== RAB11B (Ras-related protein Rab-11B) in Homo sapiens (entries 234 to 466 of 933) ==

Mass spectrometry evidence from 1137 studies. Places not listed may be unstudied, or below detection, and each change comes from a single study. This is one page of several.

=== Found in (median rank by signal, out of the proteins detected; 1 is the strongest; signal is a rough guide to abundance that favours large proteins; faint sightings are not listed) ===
  distal colon [rank 250 of 1600 (1 study)]
  proximal colon [rank 240 of 1600 (1 study)]
  adrenal gland [rank 490 of 6300 (3 studies, 410 to 560)]
  alveoli [rank 230 of 1400 (1 study)]
  gastric tumor tissue immune cells [rank 250 of 1600 (1 study)]
  A375R cells [rank 470 of 5600 (1 study)]
  BT12 cells [rank 310 of 2400 (1 study)]
  cultured breast cell line [rank 530 of 6900 (1 study)]
  pelvis bone marrow [rank 470 of 5500 (1 study)]
  Huh7 cells (Homo sapiens with Zika virus) [rank 270 of 1800 (1 study)]
  pancreatic cancer cell lines [rank 380 of 3500 (1 study)]
  ovarian carcinoma [rank 430 of 4400 (1 study)]
  visceral adipose tissue [rank 310 of 2300 (1 study)]
  colorectal tumor [rank 500 of 6100 (3 studies, 440 to 660)]
  OVCAR-8 cells [rank 500 of 6000 (3 studies, 260 to 770)]
  H9 embryonic stem cells [rank 440 of 4600 (1 study)]
  HBEC3-KT cells [rank 440 of 4600 (1 study)]
  WM239A cells [rank 550 of 7200 (1 study)]
  A375 cells [rank 500 of 5900 (10 studies, middle half 470 to 650)]
  endometrial organoids [rank 210 of 1100 (1 study)]
  epidermis [rank 250 of 1400 (4 studies, 160 to 380)]
  GSC456 glioblastoma stem cells [rank 550 of 7000 (1 study)]
  colon [rank 440 of 4400 (6 studies, 260 to 1700)]
  DLD-1 cells [rank 500 of 5600 (6 studies, 320 to 2400)]
  BT-20 cells [rank 420 of 4000 (1 study)]
  DKFZ-BT40 cells [rank 500 of 5600 (1 study)]
  A549-hACE2 cells [rank 550 of 6700 (1 study)]
  HK-2 cells [rank 460 of 4600 (2 studies, 430 to 480)]
  adipocytes [rank 410 of 3700 (2 studies, 120 to 700)]
  A549-hACE2 cells (Homo sapiens with Severe acute respiratory syndrome coronavirus 2) [rank 550 of 6700 (1 study)]
  buccal epithelial cells [rank 140 of 440 (1 study)]
  ReN-derived astrocytes [rank 330 of 2300 (1 study)]
  thrombus [rank 330 of 2300 (1 study)]
  VL-17A cells [rank 530 of 6100 (1 study)]
  memory T cells [rank 510 of 5500 (1 study)]
  A549-ACE2 cells (Homo sapiens with Severe acute respiratory syndrome-related coronavirus) [rank 520 of 5700 (1 study)]
  MM.1S cells [rank 520 of 5900 (5 studies, 380 to 2500)]
  tumor interstitial fluid [rank 330 of 2200 (1 study)]
  MDA-MB-415 cells [rank 440 of 4000 (1 study)]
  SCC61 cells [rank 400 of 3300 (1 study)]
  umbilical vein endothelial cells [rank 510 of 5400 (3 studies, 240 to 1500)]
  skin [rank 390 of 3200 (10 studies, middle half 220 to 480)]
  neural progenitor cells [rank 590 of 7300 (3 studies, 310 to 4800)]
  CD8+ T cells [rank 320 of 2100 (3 studies, 270 to 430)]
  circulating osteoprogenitor cells [rank 370 of 2900 (1 study)]
  Huh7 xenograft tumor (Homo sapiens with Mus musculus) [rank 460 of 4400 (1 study)]
  ARPE-19 cells [rank 570 of 6600 (2 studies, 250 to 890)]
  terminal ileum [rank 270 of 1500 (1 study)]
  LNCaP cells [rank 500 of 5000 (6 studies, 330 to 710)]
  brainstem [rank 450 of 4000 (1 study)]
  craniopharyngioma [rank 420 of 3600 (1 study)]
  bone marrow mesenchymal stem cells [rank 450 of 4000 (1 study)]
  blastocyst [rank 540 of 5800 (1 study)]
  THP-1 cells [rank 540 of 5900 (11 studies, middle half 300 to 1000)]
  breast [rank 540 of 5900 (3 studies, 410 to 670)]
  meningioma [rank 290 of 1600 (2 studies, 99 to 470)]
  WI-38 cells [rank 360 of 2500 (1 study)]
  intracellular in epithelial cells (Pseudomonas aeruginosa with Homo sapiens) [rank 470 of 4200 (1 study)]
  LP-1 cells [rank 650 of 8100 (1 study)]
  meninges [rank 380 of 2800 (2 studies, 360 to 400)]
  melanoma [rank 620 of 7300 (3 studies, 260 to 900)]
  HCT116 cells [rank 560 of 6000 (23 studies, middle half 320 to 970)]
  frontal cortex [rank 460 of 3900 (4 studies, 320 to 1200)]
  SK-N-BE(2) cells (Homo sapiens with Human alphaherpesvirus 3) [rank 540 of 5600 (1 study)]
  chronic lymphocytic leukemia cells [rank 450 of 3800 (3 studies, 270 to 1600)]
  K562 cells [rank 580 of 6200 (19 studies, middle half 480 to 1000)]
  naive B cells [rank 420 of 3300 (2 studies, 260 to 590)]
  skull [rank 480 of 4200 (2 studies, 330 to 630)]
  HFF-1 cells (Homo sapiens with Monkeypox virus) [rank 410 of 3000 (1 study)]
  22Rv1 cells [rank 520 of 4900 (5 studies, 160 to 1200)]
  Ewing sarcoma cells [rank 640 of 7300 (1 study)]
  THP-1 cells (Homo sapiens with Semliki Forest virus) [rank 520 of 4900 (1 study)]
  articular chondrocytes [rank 640 of 7200 (1 study)]
  high-grade glioma [rank 510 of 4600 (1 study)]
  bile duct [rank 390 of 2800 (2 studies, 310 to 470)]
  Panc-1 cells [rank 590 of 6200 (6 studies, 180 to 2900)]
  HFF-1 cells [rank 520 of 4700 (4 studies, 400 to 700)]
  UM-UC-3 cells [rank 490 of 4100 (2 studies, 240 to 740)]
  stem cell-derived cerebral organoids [rank 570 of 5600 (1 study)]
  MDA-MB-468 cells [rank 630 of 6700 (3 studies, 470 to 4100)]
  bone marrow mesenchymal stromal cells [rank 530 of 4800 (2 studies, 460 to 600)]
  semen [rank 270 of 1300 (2 studies, 220 to 320)]
  oocytes [rank 340 of 1900 (1 study)]
  dentate gyrus [rank 540 of 4900 (1 study)]
  KM12 cells [rank 640 of 6700 (1 study)]
  MIA PaCa-2 cells [rank 560 of 5100 (9 studies, middle half 410 to 830)]
  metastatic pancreatic ductal adenocarcinoma tumor [rank 660 of 7000 (1 study)]
  exocrine pancreas [rank 600 of 5800 (2 studies, 360 to 840)]
  testis [rank 600 of 5700 (1 study)]
  kidney [rank 390 of 2500 (5 studies, 110 to 1500)]
  BJ-5ta cells [rank 630 of 6400 (1 study)]
  monocyte-derived dendritic cells [rank 360 of 2100 (1 study)]
  tubulointerstitium [rank 280 of 1300 (1 study)]
  HepG2 cells [rank 660 of 7000 (16 studies, middle half 390 to 1700)]
  meibomian gland carcinoma cells [rank 490 of 3800 (1 study)]
  NCI-H1568 cells [rank 680 of 7200 (1 study)]
  MDA-MB-231 cells [rank 550 of 4700 (27 studies, middle half 390 to 940)]
  medulla oblongata [rank 430 of 2900 (1 study)]
  telencephalic organoids [rank 620 of 5900 (1 study)]
  Expi293F cells [rank 470 of 3400 (1 study)]
  cardiac microtissue [rank 470 of 3300 (1 study)]
  HEK293T cells [rank 600 of 5500 (32 studies, middle half 370 to 1100)]
  adipose-derived stem cells [rank 450 of 3100 (1 study)]
  embryonic stem cells [rank 700 of 7200 (5 studies, 240 to 3400)]
  myotubes [rank 570 of 4800 (1 study)]
  pancreatic tumor [rank 720 of 7600 (3 studies, 210 to 3000)]
  gastric tumor stroma [rank 320 of 1500 (1 study)]
  midbrain organoids [rank 660 of 6300 (1 study)]
  pheochromocytoma cells [rank 500 of 3600 (1 study)]
  endometrium [rank 530 of 4000 (1 study)]
  HFE145 cells [rank 410 of 2400 (1 study)]
  Huh7 cells (Homo sapiens with Poliovirus) [rank 350 of 1800 (1 study)]
  LPS141 cells [rank 680 of 6600 (1 study)]
  T24 cells [rank 740 of 7700 (2 studies, 530 to 950)]
  middle temporal gyrus [rank 480 of 3200 (1 study)]
  sonicate fluid [rank 440 of 2700 (1 study)]
  oral squamous cell carcinoma [rank 570 of 4600 (1 study)]
  cerebral cortex [rank 660 of 6100 (2 studies, 220 to 1100)]
  sensorimotor cortex [rank 480 of 3200 (1 study)]
  HaCaT cells (Homo sapiens with Human alphaherpesvirus 1) [rank 650 of 5800 (1 study)]
  HUVEC-CS cells [rank 660 of 5900 (1 study)]
  H1688 cells [rank 400 of 2200 (1 study)]
  bile [rank 390 of 2000 (2 studies)]
  H4 neuroglioma cells [rank 510 of 3500 (1 study)]
  tumor-associated macrophages [rank 600 of 4700 (2 studies, 340 to 850)]
  choroid plexus organoids [rank 700 of 6300 (1 study)]
  lung [rank 600 of 4600 (6 studies, 200 to 1200)]
  cardiac endothelial cells [rank 810 of 8400 (1 study)]
  blood outgrowth endothelial cells [rank 810 of 8300 (1 study)]
  glomerulus [rank 340 of 1400 (5 studies, 130 to 820)]
  3D bone model [rank 520 of 3300 (1 study)]
  intermediate monocytes [rank 580 of 4100 (1 study)]
  MelJuSo cells [rank 640 of 5000 (2 studies, 510 to 780)]
  prostate cancer cells [rank 830 of 8400 (2 studies, 440 to 1200)]
  MKN cells [rank 430 of 2200 (1 study)]
  ovary [rank 550 of 3600 (2 studies, 530 to 570)]
  liver endothelial cells [rank 840 of 8400 (1 study)]
  LM3 cells [rank 660 of 5300 (1 study)]
  AML cells [rank 700 of 5800 (4 studies, 230 to 1100)]
  left ventricle myocardium [rank 490 of 2800 (1 study)]
  JeKo-1 cells [rank 680 of 5500 (1 study)]
  RKO cells [rank 770 of 7000 (5 studies, 230 to 1700)]
  naive T cells [rank 680 of 5400 (1 study)]
  HSC-6 cells [rank 530 of 3200 (1 study)]
  endothelial colony forming cells [rank 840 of 8300 (1 study)]
  HBLAK cells [rank 460 of 2400 (1 study)]
  GP2d cells [rank 730 of 6200 (1 study)]
  tear fluid [rank 480 of 2700 (6 studies, 280 to 550)]
  RPE1 cells [rank 510 of 3000 (5 studies, 290 to 660)]
  pancreatic stroma [rank 420 of 2000 (1 study)]
  blood [rank 550 of 3400 (1 study)]
  NCI-H660 cells [rank 910 of 9500 (1 study)]
  cardiac organoids [rank 540 of 3400 (1 study)]
  tonsil [rank 440 of 2200 (1 study)]
  low-grade serous ovarian carcinoma cell lines [rank 700 of 5500 (1 study)]
  brain endothelial cells [rank 870 of 8500 (1 study)]
  RD cells (Homo sapiens with Enterovirus A71) [rank 480 of 2600 (1 study)]
  umbilical cord blood [rank 440 of 2200 (1 study)]
  synovial fibroblasts [rank 610 of 4100 (2 studies, 510 to 710)]
  vertebra bone marrow [rank 700 of 5400 (1 study)]
  BPH1 cells [rank 380 of 1600 (1 study)]
  fibroblasts (Homo sapiens with Human betaherpesvirus 5) [rank 800 of 6900 (1 study)]
  NUGC cells [rank 460 of 2200 (1 study)]
  leukocytes [rank 290 of 880 (1 study)]
  lung tumor [rank 730 of 5700 (4 studies, 390 to 2300)]
  colon mucosa [rank 540 of 3100 (2 studies, 530 to 560)]
  NLF cells [rank 580 of 3600 (1 study)]
  HGEK-16 gingival keratinocytes (Homo sapiens with Aggregatibacter actinomycetemcomitans) [rank 560 of 3300 (1 study)]
  left ventricle [rank 710 of 5300 (4 studies, 420 to 930)]
  HGEK-16 gingival keratinocytes (Homo sapiens with Aggregatibacter aphrophilus with Aggregatibacter actinomycetemcomitans) [rank 560 of 3300 (1 study)]
  iris [rank 510 of 2800 (1 study)]
  RT-112 cells [rank 500 of 2600 (1 study)]
  lung endothelial cells [rank 900 of 8500 (1 study)]
  K029A cells [rank 800 of 6600 (1 study)]
  liver [rank 680 of 4700 (19 studies, middle half 540 to 800)]
  IMR-32 cells [rank 560 of 3200 (1 study)]
  HFFF2 cells (Homo sapiens with Human betaherpesvirus 5) [rank 820 of 6800 (1 study)]
  A431 cells [rank 780 of 6200 (2 studies, 420 to 1100)]
  RPMI-8226 cells [rank 670 of 4500 (2 studies, 400 to 940)]
  kidney cortex [rank 780 of 6200 (1 study)]
  SUM159PT cells [rank 800 of 6400 (2 studies, 340 to 1300)]
  Ishikawa cells [rank 730 of 5400 (2 studies, 160 to 1300)]
  kidney endothelial cells [rank 920 of 8500 (1 study)]
  MCF7-TR cells [rank 560 of 3100 (1 study)]
  iPS cells [rank 580 of 3400 (5 studies, 520 to 720)]
  foreskin fibroblasts [rank 550 of 3000 (3 studies, 500 to 1700)]
  HFFF-TERT fibroblasts (Homo sapiens with human cytomegalovirus) [rank 770 of 5800 (1 study)]
  liver spheroids [rank 780 of 5900 (1 study)]
  A549 cells (Homo sapiens with Human adenovirus C serotype 5) [rank 760 of 5600 (1 study)]
  NCM460 cells [rank 380 of 1300 (1 study)]
  SK-MEL-2 cells [rank 830 of 6600 (1 study)]
  SK-OV-3 cells [rank 710 of 4800 (3 studies, 160 to 920)]
  hepatocyte spheroids [rank 580 of 3200 (3 studies, 570 to 750)]
  iPSC-derived retinal pigment epithelium [rank 890 of 7600 (1 study)]
  neuroblastoma cells [rank 500 of 2300 (2 studies, 140 to 850)]
  blood serum [rank 380 of 1300 (1 study)]
  KURAMOCHI cells [rank 740 of 5100 (1 study)]
  parietal cortex [rank 630 of 3700 (1 study)]
  valve interstitial cells [rank 910 of 7600 (1 study)]
  primary hepatocytes [rank 730 of 4900 (3 studies, 640 to 740)]
  A2780 cells [rank 900 of 7300 (3 studies, 320 to 1500)]
  AMO-1 cells [rank 760 of 5300 (1 study)]
  SW1710 cells [rank 530 of 2500 (1 study)]
  T-REx-293 cells [rank 890 of 7100 (2 studies, 460 to 1300)]
  HGEK-16 gingival keratinocytes (Homo sapiens with Aggregatibacter aphrophilus) [rank 610 of 3300 (1 study)]
  white matter [rank 640 of 3600 (3 studies, 370 to 770)]
  iPSC-derived astrocytes [rank 880 of 6800 (4 studies, 110 to 1600)]
  dermis [rank 450 of 1800 (2 studies, 420 to 480)]
  temporal lobe [rank 660 of 3800 (1 study)]
  occipital cortex [rank 660 of 3800 (1 study)]
  MOLT-4 cells [rank 800 of 5600 (2 studies, 480 to 1100)]
  glioblastoma cells [rank 890 of 6800 (4 studies, 510 to 4900)]
  LNCaP-abl cells [rank 470 of 1900 (1 study)]
  bone marrow mesenchymal progenitor cells [rank 640 of 3500 (1 study)]
  HFFF-TERT fibroblasts (Homo sapiens with Vaccinia virus) [rank 910 of 6900 (2 studies, 880 to 930)]
  cerebellum [rank 670 of 3700 (3 studies, 180 to 880)]
  thymus [rank 600 of 3100 (1 study)]
  Tig120 fibroblasts [rank 640 of 3500 (1 study)]
  HAP1 cells [rank 930 of 7100 (8 studies, middle half 320 to 1100)]
  HepaRG cells [rank 520 of 2200 (3 studies, 490 to 540)]
  urothelial tumor cells [rank 670 of 3700 (1 study)]
  trigeminal ganglion [rank 530 of 2300 (1 study)]
  leukemic stem/progenitor cells [rank 990 of 7800 (1 study)]
  U937 cells [rank 790 of 4900 (5 studies, 330 to 3700)]
  iPSC-derived cardiomyocyte differentiation culture [rank 740 of 4400 (1 study)]
  HFFF2 cells [rank 920 of 6700 (1 study)]
  premotor cortex [rank 690 of 3700 (1 study)]
  uterine fluid [rank 560 of 2400 (1 study)]
  anus [rank 580 of 2600 (1 study)]
  cervical squamous cell carcinoma cells [rank 910 of 6300 (1 study)]
  SCC-25 cells [rank 660 of 3300 (1 study)]
  HFFF-TERT fibroblasts [rank 960 of 6900 (2 studies, 890 to 1000)]
  NBL-S cells [rank 730 of 3900 (1 study)]